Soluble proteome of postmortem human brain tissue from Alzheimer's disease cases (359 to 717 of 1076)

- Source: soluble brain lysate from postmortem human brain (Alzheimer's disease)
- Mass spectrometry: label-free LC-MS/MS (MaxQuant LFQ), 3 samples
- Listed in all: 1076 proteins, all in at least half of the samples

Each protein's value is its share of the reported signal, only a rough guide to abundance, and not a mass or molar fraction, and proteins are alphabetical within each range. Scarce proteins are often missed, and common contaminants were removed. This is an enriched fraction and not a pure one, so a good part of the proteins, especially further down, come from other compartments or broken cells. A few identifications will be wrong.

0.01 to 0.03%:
Symbol	Usual location
A2M	secreted
AARS1	cytoplasm and nucleus
ABI2	cytoplasm and nucleus
ACAT2	cytoplasm and cytosol
ACBD7	
ACLY	cytoplasm and cytosol
ACO1	cytoplasm and cytosol
ACOT1	cytoplasm and cytosol
ACOT13	cytoplasm and cytosol
ACTR1A	cytoplasm and cytoskeleton
ACTR2	cytoplasm and cytoskeleton
ADIRF	nucleus
AHNAK2	nucleus
AKR1A1	cytoplasm and cytosol
AKR7A2	mitochondrion and Golgi
AMER2	cell membrane
AMPD2	
ANXA5	
ANXA6	cytoplasm and melanosome
APEH	cytoplasm
API5	nucleus and cytoplasm
APOA1	secreted
APOB	cytoplasm and secreted
APOE	secreted and extracellular space
ARF5	Golgi and cytoplasm
ARID4B	nucleus and cytoplasm
ARRB1	cytoplasm and nucleus
ASRGL1	cytoplasm
ATCAY	cell projection and axon
ATOX1	
ATP1A2	membrane and cell membrane
ATP1B1	cell membrane and apical cell membrane
ATP2B1/ATP2B3	cell membrane and basolateral cell membrane
ATP5F1D	mitochondrion
ATP5IF1	mitochondrion
ATP6V1D	membrane and cytoplasmic vesicle
ATP6V1F	cytoplasmic vesicle and secretory vesicle
BCAN	secreted and extracellular space
BCAS1	cytoplasm
BDH2	cytoplasm
BLVRA	cytoplasm and cytosol
BLVRB	cytoplasm
CAB39	cytoplasm
CALB2	synapse and cell projection
CALD1	cytoplasm and cytoskeleton
CALR	endoplasmic reticulum and cytoplasm
CAMK2A	synapse and postsynaptic density
CAPZA2	
CARS1	cytoplasm
CAST	
CBR3	cytoplasm
CBX8	nucleus
CCT3	cytoplasm
CCT4	cytoplasm and melanosome
CCT5	cytoplasm and cytoskeleton
CCT7	cytoplasm
CDV3	cytoplasm
CHGA	secreted and cytoplasmic vesicle
CHL1	cell membrane and secreted
CHORDC1	
CLU	secreted and cytoplasm
COPS4	cytoplasm and nucleus
COPS6	nucleus and cytoplasm
CPLX1	cytoplasm and cytosol
CPLX2	cytoplasm and cytosol
CRAT	endoplasmic reticulum and peroxisome
CRYAB	cytoplasm and nucleus
CTBP1	cytoplasm and nucleus
CTTN	cytoplasm and cytoskeleton
DBN1	cytoplasm and cell projection
DCTN2	cytoplasm and cytoskeleton
DCXR	membrane
DDB1	cytoplasm and nucleus
DDT/DDTL	cytoplasm
DECR1	mitochondrion
DENR	cytoplasm
DLD	mitochondrion and nucleus
DLG2	cell membrane and postsynaptic density
DTD1	nucleus and cytoplasm
DYNC1H1	cytoplasm and cytoskeleton
DYNC1LI2	cytoplasm and cytoskeleton
DYNLL2/DYNLL1	cytoplasm and cytoskeleton
ECH1	mitochondrion and peroxisome
EDF1	cytoplasm and nucleus
EEA1	cytoplasm and early endosome membrane
EFHD2	membrane raft
EIF2S3/EIF2S3B	cytoplasm and cytosol
EIF4B	
EIF4G3	
EIF5A	cytoplasm and nucleus
FABP5	cytoplasm and nucleus
FGB	secreted
FHL1	cytoplasm and nucleus
G6PD	cytoplasm and cytosol
GABARAPL2	cytoplasmic vesicle and autophagosome
GGCT	
GNB1	
GNG2	cell membrane
GNPDA1	cytoplasm
GPD1L	cytoplasm
GPRIN1	cell membrane and cell projection
GPX1	cytoplasm and mitochondrion
GRB2	nucleus and cytoplasm
GSTM1	cytoplasm
GSTM3	cytoplasm
GSTT2B/GSTT2	cytoplasm and cytosol
HDHD2	
HEBP1	cytoplasm
HEPACAM	cytoplasm and cell membrane
HIBCH	mitochondrion
HINT2	mitochondrion
HNRNPD	nucleus and cytoplasm
HNRNPU	nucleus and chromosome
HPCA/HPCAL1	cytoplasm and cytosol
HSP90B1	endoplasmic reticulum and sarcoplasmic reticulum lumen
HSPA4L	cytoplasm and nucleus
IDH3B	mitochondrion
IGHA1/IGHA2	secreted and cell membrane
INA	
IPO5	cytoplasm and nucleus
ISCU	mitochondrion and cytoplasm
JPT1	nucleus and cytoplasm
KHSRP	nucleus and cytoplasm
KRAS/NRAS/HRAS	cell membrane and endomembrane system
LTA4H	cytoplasm
MAG	cell membrane and membrane raft
MAP1LC3A	cytoplasmic vesicle and autophagosome membrane
MAPK3	cytoplasm and nucleus
MARCKSL1	cytoplasm and cytoskeleton
MAT2B	
ME3	mitochondrion
MPI	cytoplasm
MPST	cytoplasm and mitochondrion
MT1M/MT1X/MT1G/…	
NAP1L4	nucleus and cytoplasm
NAPB	membrane
NARS1	cytoplasm
NAXD	mitochondrion
NCL	nucleus and nucleolus
NDRG1	cytoplasm and cytosol
NDRG4	cytoplasm and cytosol
NEBL	cytoplasm
NEFH	cytoplasm and cytoskeleton
NME1	cytoplasm and nucleus
NQO1	cytoplasm and cytosol
NQO2	cytoplasm
NSFL1C	nucleus and Golgi
NUDC	cytoplasm and cytoskeleton
NUDT5	nucleus
NUTF2	cytoplasm and cytosol
OMG	cell membrane
OTUB1	cytoplasm
P4HB	endoplasmic reticulum and melanosome
PACSIN2	cytoplasm and cytoskeleton
PADI2	cytoplasm
PAFAH1B1	cytoplasm and cytoskeleton
PAFAH1B2	cytoplasm
PCBP1	nucleus and cytoplasm
PCLO	presynaptic active zone
PCYT2	
PDHA1	mitochondrion
PDHB	mitochondrion
PDIA3	endoplasmic reticulum and melanosome
PFKL	cytoplasm
PGLS	cytoplasm
PHKB	cell membrane
PIP4K2A	cell membrane and nucleus
PITPNA	cytoplasm and nucleus
PLCD1	
PLIN3	lipid droplet and endosome membrane
PLS3	cytoplasm
PMP2	cytoplasm
PPM1A	nucleus and cytoplasm
PPP1R1B	cytoplasm
PPP3CB	cytoplasm
PPP5C	nucleus and cytoplasm
PPT1	lysosome and secreted
PREP	cytoplasm
PREPL	cytoplasm and cytosol
PRKACA	cytoplasm and cell membrane
PRKAR2A	cytoplasm and cell membrane
PRPS1	
PRPSAP2	
PRRT2	cell membrane and presynaptic cell membrane
PSAP	lysosome and secreted
PSME1	
RAB1B	cytoplasm and membrane
RAB2A/RAB2B	endoplasmic reticulum and melanosome
RAB35	cell membrane and membrane
RAB5B	cell membrane and early endosome membrane
RAB5C	cell membrane and early endosome membrane
RAB6B	Golgi and endoplasmic reticulum
RAB8B	cell membrane and cytoplasmic vesicle
RDX	cell membrane and cytoplasm
RNH1	cytoplasm and nucleus
S100A1	cytoplasm and sarcoplasmic reticulum
SET/SETSIP	cytoplasm and cytosol
SGIP1	membrane and clathrin-coated pit
SH3BGRL3	cytoplasm and cytosol
SORBS1	cell junction and adherens junction
SORD	mitochondrion and cell projection
SRI	cytoplasm and sarcoplasmic reticulum membrane
STX12	endosome membrane and Golgi
SYN3	cytoplasmic vesicle and secretory vesicle
TARS1	cytoplasm
TBCB	cytoplasm and cytoskeleton
TCP1	cytoplasm and cytosol
TF	secreted
THY1	cell membrane
TOM1L2	
TPD52L2	
TPT1	cytoplasm
TRAP1	mitochondrion
TSC22D1/TSC22D2	cytoplasm and nucleus
TST	mitochondrion
TUBB	cytoplasm and cytoskeleton
TXNL1	cytoplasm and nucleus
UBA52/RPS27A/UBB/…	cytoplasm and nucleus
UBE2L3	nucleus and cytoplasm
UBE2M	
UBE2V1	nucleus
USP14	cytoplasm and cell membrane
VAMP2/VAMP3	cytoplasmic vesicle and secretory vesicle
VAPA	endoplasmic reticulum and cell membrane
VAPB	endoplasmic reticulum
VAT1L	
WASF1	cytoplasm and cytoskeleton
YARS1	cytoplasm and nucleus

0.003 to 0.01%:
Symbol	Usual location
ABHD10	mitochondrion
ACADVL	mitochondrion
ACP1	cytoplasm
ACYP1	
AGL	cytoplasm
AHCYL2	cytoplasm and microsome
ANP32A	nucleus and cytoplasm
AP2S1	cell membrane and membrane
APEX1	nucleus and nucleolus
APLP1	cell membrane and cytoplasm
APRT	cytoplasm
ARPC5L	cytoplasm and cytoskeleton
ASPA	cytoplasm and nucleus
ATG7	cytoplasm and preautophagosomal structure
ATP6V0D1	membrane and lysosome
ATP6V1G1	apical cell membrane
BTBD8	cell projection and axon
C1QBP	mitochondrion and nucleus
C4A/C4B	secreted and synapse
CADPS	synapse and cytoplasmic vesicle
CAPZA1	cytoplasm and cytoskeleton
CARHSP1	cytoplasm and p-body
CHGB	secreted
CHMP4B	cytoplasm and cytosol
CLIP2	cytoplasm and cytoskeleton
CNTNAP2	membrane and cell projection
CORO1A	cytoplasm and cytoskeleton
CRABP1	cytoplasm
CRIP2	
CST3	secreted
CUL4B	cytoplasm and nucleus
CUL5	nucleus
CYB5R3	endoplasmic reticulum and mitochondrion
CYCS	mitochondrion
DBNL	cytoplasm and cytoskeleton
DCTN1	cytoplasm and cytoskeleton
DDX17/DDX5	nucleus and nucleolus
DIABLO	mitochondrion and cytoplasm
DNAH1	cytoplasm and cytoskeleton
DNAJC6	cytoplasmic vesicle and clathrin-coated vesicle
DPP3	cytoplasm and cytosol
DYNC1I1	cytoplasm and chromosome
EEF1B2	
EEF1G	
EIF2S2	cytoplasm and cytosol
EIF3J	cytoplasm
ENSA	cytoplasm
EPB41L1	cytoplasm and cytoskeleton
FARSB	cytoplasm
FERMT2	cytoplasm and cell cortex
FLNA	cytoplasm and cell cortex
FUBP1	nucleus
GAS7	cytoplasm
GLRX	cytoplasm
GMPR2	
GPD1	cytoplasm
GPHN	postsynaptic cell membrane and cell membrane
GPX4	mitochondrion and cytoplasm
GSK3A	
H2BC13/H2BC14/H2BC15/…	nucleus and chromosome
HAPLN2	secreted and extracellular space
HDGF	nucleus and cytoplasm
HNMT	cytoplasm
HSDL2	peroxisome and mitochondrion
ICAM5	membrane
IDH3G	mitochondrion
IGSF8	cell membrane
ILF2	nucleus and nucleolus
ILF3	nucleus and nucleolus
IRGQ	lysosome and cytoplasmic vesicle
KIF5C/KIF5A	cytoplasm and cytoskeleton
KPNB1	cytoplasm and nucleus
L1CAM	cell membrane and cell projection
MACF1	cytoplasm and cytoskeleton
MAP2K1	cytoplasm and cytoskeleton
MCTS1	cytoplasm
MTAP	cytoplasm and nucleus
MTSS2	cytoplasm and cell projection
MYDGF	secreted and endoplasmic reticulum
NADK2	mitochondrion
NECAP1	cytoplasmic vesicle and clathrin-coated vesicle membrane
NIT2	cytoplasm
NMT1	cytoplasm and cytosol
NPM1	nucleus and nucleolus
NT5DC1	
NUDT3	cytoplasm and nucleus
PA2G4	cytoplasm and nucleus
PCNP	nucleus
PCP4L1	
PDAP1	
PDCD5	
PDHX	mitochondrion
PFDN2	nucleus and cytoplasm
PFKP	cytoplasm
PGP	
PITHD1	cytoplasm
PKIA	
PPM1H	nucleus and cytoplasm
PPP1CC	cytoplasm and nucleus
PPP2CB/PPP2CA	cytoplasm and nucleus
PPP2R2A	
PRKAR2B	cytoplasm and cell membrane
PTPA	cytoplasm and nucleus
PURA	nucleus
RAB3C	cell membrane
RAB4B	cell membrane and early endosome membrane
RALA	cell membrane and cleavage furrow
RBP1	cytoplasm and lipid droplet
REEP5	endoplasmic reticulum and sarcoplasmic reticulum membrane
ROCK2	cytoplasm and cell membrane
RPL7	cytoplasm
SERBP1	cytoplasm and nucleus
SFPQ	nucleus and cytoplasm
SH3GL1	cytoplasm and early endosome membrane
SIRPA	membrane
SIRT2	nucleus and cytoplasm
SPP1	secreted
SPTBN2	cytoplasm and cytoskeleton
SUB1	nucleus
SYNPO	cytoplasm and cytoskeleton
TAGLN	cytoplasm
THUMPD1	
TIPRL	cytoplasm
TMA7	
TPM2	cytoplasm and cytoskeleton
UBE2K	cytoplasm
VAT1	cytoplasm and mitochondrion
VPS35	cytoplasm and membrane
WASF3	cytoplasm and cytoskeleton
WASL	cytoplasm and cytoskeleton
XPNPEP1	cytoplasm and cytosol